Mus musculus NCK-interacting protein with SH3 domain (Nckipsd)

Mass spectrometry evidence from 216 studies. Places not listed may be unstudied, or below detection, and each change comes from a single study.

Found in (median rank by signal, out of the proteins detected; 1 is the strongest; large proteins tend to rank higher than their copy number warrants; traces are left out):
• midbrain; rank 610 of 5100 (1 study)
• thalamus; rank 1200 of 8800 (1 study)
• nucleus accumbens; rank 970 of 5400 (1 study)
• hypothalamus; rank 1200 of 6200 (6 studies, 540 to 1800)
• corpus callosum; rank 1200 of 5100 (2 studies, 730 to 1600)
• prefrontal cortex; rank 1300 of 5600 (4 studies, 970 to 1400)
• dentate gyrus; rank 1100 of 3800 (2 studies, 950 to 1200)
• hippocampus; rank 1200 of 4300 (42 studies, middle half 1000 to 1500)
• cerebral cortex; rank 1300 of 5000 (13 studies, middle half 920 to 1600)
• cerebellum; rank 1400 of 5500 (9 studies, middle half 1100 to 2400)
• striatum; rank 1400 of 5400 (8 studies, middle half 1000 to 1600)
• brain; rank 1400 of 4700 (42 studies, middle half 1200 to 1700)
• B cells; rank 1700 of 7500 (1 study)
• spinal cord; rank 1100 of 3300 (5 studies, 850 to 1900)
• brainstem; rank 1400 of 5000 (2 studies, 1300 to 1500)
• cortex; rank 1500 of 5400 (2 studies, 1200 to 1800)
• circle of Willis; rank 1500 of 4000 (1 study)
• peripheral nerve; rank 1300 of 2900 (1 study)
• liver endothelial cells; rank 1600 of 4100 (1 study)
• frontal cortex; rank 1800 of 5400 (2 studies, 1700 to 2000)
• hippocampal CA pyramidal cell layer; rank 1600 of 3800 (1 study)
• forebrain; rank 1100 of 1800 (1 study)
• ventral tegmental area; rank 1500 of 3200 (1 study)
• medial prefrontal cortex; rank 1300 of 2400 (1 study)
• muscle; rank 1800 of 3500 (1 study)
• bone marrow inflammatory monocytes; rank 2600 of 6700 (1 study)
• hippocampal neurons; rank 2700 of 7300 (2 studies, 2000 to 3400)
• olfactory bulb; rank 2300 of 5200 (2 studies, 2000 to 2700)
• hippocampal graft (Homo sapiens with Mus musculus); rank 3000 of 7600 (1 study)
• spinal cord macrophages; rank 3300 of 8400 (1 study)
• liver sinusoidal endothelial cells; rank 3000 of 6500 (1 study)
• dentate gyrus granule cell layer; rank 2300 of 3700 (1 study)
• forebrain excitatory neurons; rank 2600 of 4700 (1 study)
• cultured hippocampal neurons; rank 2500 of 4400 (1 study)
• glomeruli; rank 3800 of 9700 (1 study)
• sciatic nerve; rank 3100 of 6400 (5 studies, 740 to 4000)
• retina; rank 2600 of 4500 (3 studies, 2500 to 3000)
• microglia; rank 3400 of 7400 (3 studies, 2200 to 3900)
• dorsal root ganglion; rank 4000 of 8800 (2 studies, 3900 to 4100)
• kidney; rank 3600 of 7000 (4 studies, 2400 to 4800)
• quadriceps muscle; rank 2800 of 4000 (1 study)
• MutuDC cells; rank 3500 of 6400 (1 study)
• bEnd.3 cells; rank 3300 of 5300 (2 studies, 3200 to 3400)
• lung; rank 4200 of 8400 (5 studies, 4100 to 5700)
• embryonic fibroblasts; rank 4400 of 8800 (3 studies, 2500 to 6100)
• liver; rank 3800 of 6500 (8 studies, middle half 3500 to 4400)
• cortical neurons; rank 4200 of 7700 (2 studies, 3900 to 4500)
• embryonic stem cells; rank 3600 of 5700 (5 studies, 2600 to 5400)
• kidney glomerulus; rank 4500 of 8800 (1 study)
• podocytes; rank 4200 of 7400 (1 study)
• bone marrow-derived macrophages; rank 3900 of 6400 (4 studies, 3000 to 4400)
• stomach; rank 4200 of 7100 (1 study)
• primary neurons; rank 4700 of 9200 (1 study)
• testis; rank 4700 of 8900 (2 studies, 4500 to 4900)
• peritoneal macrophages; rank 4100 of 6800 (1 study)
• lung tumor; rank 3700 of 5500 (1 study)
• glomerulus; rank 4000 of 6300 (1 study)
• cultured microglia; rank 4200 of 7000 (1 study)
• subcutaneous white adipose tissue; rank 4000 of 6100 (1 study)
• gonadal adipose tissue; rank 4200 of 6400 (1 study)
• spleen; rank 4300 of 6600 (1 study)
• mast cells; rank 4400 of 6600 (1 study)
• gonadal white adipocytes; rank 4800 of 7600 (1 study)
• BV-2 cells; rank 5000 of 8100 (1 study)
• NIH-3T3 cells; rank 4600 of 6800 (1 study)
• adipose tissue; rank 4500 of 6500 (1 study)
• brain endothelial cells; rank 4900 of 7200 (1 study)
• C2C12 cells; rank 4900 of 7200 (1 study)
• colon; rank 5100 of 7500 (1 study)
• fibroblasts; rank 5300 of 7900 (1 study)
• subcutaneous adipose tissue; rank 5700 of 8700 (1 study)
• visceral adipose tissue; rank 5800 of 8700 (1 study)

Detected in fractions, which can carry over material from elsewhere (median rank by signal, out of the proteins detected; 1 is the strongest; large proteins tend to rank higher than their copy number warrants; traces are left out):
• striatum synaptosomes, synaptosomes; rank 190 of 2500 (1 study)
• cerebral cortex, synaptoneurosomes; rank 970 of 8600 (1 study)
• striatum, synaptosomes; rank 970 of 7800 (1 study)
• brain, synaptoneurosomes; rank 760 of 4300 (1 study)
• brain and spinal cord, myelin; rank 820 of 4400 (1 study)
• hippocampus, cytosol; rank 1200 of 7800 (1 study)
• hippocampus, FACS-sorted mossy fiber synaptosomes; rank 680 of 2400 (1 study)
• cerebral cortex, cytosol; rank 1400 of 8200 (1 study)
• hippocampus, synaptosomes; rank 1300 of 5000 (3 studies, 1200 to 1900)
• cerebral cortex, synaptosomes; rank 1600 of 6400 (2 studies, 1300 to 1800)

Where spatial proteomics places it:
• nucleus; liver

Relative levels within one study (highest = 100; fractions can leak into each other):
• brain 100, liver 20, kidney 19
• brain 100, liver 33, kidney 31
• brain 100, liver 15, skeletal muscle 15, lung 15, down to large intestine 9
• dorsal spinal cord 100, sciatic nerve 41, dorsal root ganglion 27, paw skin 12

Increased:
• primary B cells from mouse lymph nodes; activated vs naive: 2.8x (n=3)
• B cells purified from lymph nodes of adult C57BL/6 mice; anti-CD40 (40 h) vs naive: 2.3x (n=3)
• B cells purified from lymph nodes of adult C57BL/6 mice; anti-CD40 + IL-4 (40 h) vs naive: 1.9x (n=3)
• B cells purified from lymph nodes of adult C57BL/6 mice; anti-IgM (40 h) vs naive: 6.9x (n=3)
• B cells purified from lymph nodes of adult C57BL/6 mice; anti-IgM + anti-CD40 (40 h) vs naive: 6.8x (n=3); this study has 2 more such comparisons
• brain of C57BL/6J mice; 4 weeks vs 1 week of age: 5.4x (n=9)
• hippocampus of mice; Nrf2 knockout vs wild type: 1.9x (n=6)
• sorted blood reticulocytes of mice; Ube2h conditional knockout (Vav1-Cre) vs wild type: 1.6x (n=3)
• sorted blood reticulocytes of mice; Maea conditional knockout (Vav1-Cre) vs wild type: 1.8x (n=2)
• sciatic nerve of C57BL/6J mice; 14-week-old vs 4-week-old females: 1.5x (n=3)

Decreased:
• splenic CD23+ B cells from mice, purified and stimulated in vitro; TLR9 ligand added vs none, in wild-type B cells stimulated with anti-IgM and anti-CD40: 2.9x (n=4)
• splenic CD23+ B cells from mice, purified and stimulated in vitro; TLR9 ligand added vs none, in Rock1 knockout B cells stimulated with anti-IgM and anti-CD40: 2.4x (n=4)
• mouse embryonic fibroblasts and early iPSC colonies during reprogramming with Yamanaka factors; CYLD-deficient vs wild-type, day 4 of reprogramming: 1.8x (n=3)
• immortalized mouse macrophages with CRISPR MARCKS knockout; LPS (24 h) vs untreated, in MARCKS knockout cells: 3.1x (n=3)
• cultured primary mouse mast cells; IL-4 and IL-33 vs untreated: 1.7x (n=4)
• cultured primary mouse mast cells; IgE, IL-4 and IL-33 vs untreated: 1.5x (n=4)
• oocytes isolated from mouse ovaries; postnatal day 5 vs day 2: 2.1x (n=6)

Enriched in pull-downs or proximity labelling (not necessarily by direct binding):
• anti-14-3-3θ pull-downs from cortex of 3-month-old mice vs rabbit IgG control pull-downs from cortex of 3-month-old mice; anti-14-3-3θ pull-down vs rabbit IgG pull-down in Cre control mice: 13x (n=12)
• streptavidin pull-downs from ventral midbrain of adult mice with APEX2 expressed in dopaminergic neurons; APEX2 labeling vs APEX2-negative control: quantified only in VM APEX2 (n=4)

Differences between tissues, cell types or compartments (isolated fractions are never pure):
• Mus musculus; isolated brain endothelial cells vs full brain tissue: 28x lower (n=4)
• Mus musculus; dentate gyrus granule cells vs CA pyramidal cells: 1.8x lower (n=2)
• Mus musculus; dorsal spinal cord vs dorsal root ganglia: 3.7x higher (n=6)
• Mus musculus; kidney vs brain: 5.2x lower (n=2)
• Mus musculus; kidney vs brain: 3.3x lower (n=2)
• Mus musculus; liver vs brain: 4.9x lower (n=2)
• Mus musculus; liver vs brain: 3x lower (n=2)
• Mus musculus; pDC vs cDC1: 1.6x higher (n=4)
• Mus musculus; pDC vs cDC2: 3.7x higher (n=4)

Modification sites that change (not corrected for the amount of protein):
• S254 phosphorylation (Q9ESJ4): mouse 3T3-L1 adipocytes differentiated in culture; chronic insulin vs untreated, both insulin-stimulated: 2.5x lower (n=4)
• S254 phosphorylation (Q9ESJ4): mouse Ba/F3 cells expressing FLT3-ITD with the insertion in the juxtamembrane domain; quizartinib (24 h) vs untreated: 2.5x lower (n=4)
• S260 phosphorylation (Q9ESJ4): mouse 3T3-L1 adipocytes differentiated in culture; dexamethasone vs untreated, both insulin-stimulated: 3.4x lower (n=4)
• S260 phosphorylation (Q9ESJ4): hippocampus of adult male C57BL/6N mice; pilocarpine-induced status epilepticus vs mock treatment, both 4 h after, diazepam given to both: 1.3x lower (n=4)
• S260 phosphorylation (Q9ESJ4): mouse NIH3T3 cell clones stably expressing human Erk1; day 3 vs day 1 after plating, Erk1 R84H: 2.1x higher (n=3)
• T173 phosphorylation (Q9ESJ4): cortex of 4-6 week-old mice; TrkC D240A;D242A knock-in vs wild type: 1.4x lower (n=4)
• T174 phosphorylation (Q9ESJ4): quiescent primary lung fibroblasts from mice, grown to confluence in culture; 450 mOsm/l medium vs 350 mOsm/l control, both at 37 °C: 1.5x higher (n=2)
• T265 phosphorylation (Q9ESJ4): hippocampus of adult male C57BL/6N mice; pilocarpine-induced status epilepticus vs mock treatment, both 4 h after, diazepam given to both: 1.3x lower (n=4)